Daphnia infochemicals versus ASTM water in planktonic Scenedesmus subspicatus cells at 20 h

Grazing Daphnia release chemical cues (infochemicals) that lead Scenedesmus subspicatus to form colonies and flocs, defences that make the alga harder to eat. Here the planktonic, colony-rich cells from cultures given Daphnia-conditioned water are compared with cultures given plain ASTM water, the medium the Daphnia live in. Samples were taken 20 h after addition, a stage the study calls acclimation. Proteins were identified through homologs in related green algae and cyanobacteria.

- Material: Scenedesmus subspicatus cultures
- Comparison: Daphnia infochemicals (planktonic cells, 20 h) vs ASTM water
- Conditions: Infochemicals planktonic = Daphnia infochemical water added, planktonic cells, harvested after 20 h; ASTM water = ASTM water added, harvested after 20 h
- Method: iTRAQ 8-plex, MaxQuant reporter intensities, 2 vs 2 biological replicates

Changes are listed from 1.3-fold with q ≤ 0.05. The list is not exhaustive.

Of 105 proteins compared, 2 were higher and 2 lower in “Infochemicals planktonic” than in “ASTM water”.

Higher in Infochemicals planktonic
petB (Cytochrome b6) from Chlamydomonas reinhardtii: 2.2×, 2/2 agree, q=0.01; hsp70B (HSP70bf) from Volvox carteri: 1.5×, 2/2 agree, q=0.009.

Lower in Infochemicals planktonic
ALDCHL (Fructose-bisphosphate aldolase 1, chloroplastic) from Chlamydomonas reinhardtii: 2.2×, 2/2 agree, q=0.003; rbcL (Ribulose bisphosphate carboxylase large chain) from Coccomyxa subellipsoidea: 1.8×, 2/2 agree, q=0.003.

Cytochrome b6, a core subunit of the photosynthetic cytochrome b6f complex, rose, as did the chloroplast chaperone HSP70B. Chloroplast fructose-bisphosphate aldolase and the Rubisco large subunit fell. All changes are modest.